SPy_1884 (Eukaryotic hypersensitive-induced response-like protein), Streptococcus pyogenes

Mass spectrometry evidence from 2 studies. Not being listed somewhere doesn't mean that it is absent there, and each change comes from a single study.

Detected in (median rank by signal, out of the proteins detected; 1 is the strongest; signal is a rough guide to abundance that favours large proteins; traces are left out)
cultured cells  rank 250 of 1300 (1 study)

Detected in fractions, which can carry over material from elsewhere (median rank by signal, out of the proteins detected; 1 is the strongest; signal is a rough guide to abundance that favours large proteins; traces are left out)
cultured cells, extracellular vesicles  rank 180 of 650 (1 study)

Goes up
Streptococcus pyogenes SF370 (M1 GAS) cells grown in THY medium; yebC deletion vs wild type, mid-logarithmic phase: 1.5-fold (n=3)